Title: 14-3-3 protein theta (YWHAQ), Macaca mulatta

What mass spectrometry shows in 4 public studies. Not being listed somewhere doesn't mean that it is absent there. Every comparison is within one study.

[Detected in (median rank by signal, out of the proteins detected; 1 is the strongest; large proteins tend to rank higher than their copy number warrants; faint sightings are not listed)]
- ileocecum | no. 130 of 5300 (1 study)
- supramarginal gyrus | no. 160 of 6200 (1 study)
- dorsolateral prefrontal cortex | no. 140 of 1100 (1 study)
- hippocampus | no. 350 of 5800 (1 study)
- entorhinal cortex | no. 180 of 1300 (1 study)
- facial skin | no. 370 of 3400 (1 study)
- primary visual cortex | no. 240 of 1200 (1 study)
- pancreas | no. 530 of 5300 (1 study)
- adrenal gland | no. 630 of 7100 (1 study)
- aortic arch | no. 900 of 4800 (1 study)
- seminal plasma | no. 920 of 1600 (1 study)
- skin of back | no. 2400 of 5300 (1 study)

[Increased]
- gestation day 110 vs day 85, in albumin-depleted amniotic fluid from pregnant rhesus macaques: 1.9x (n=7)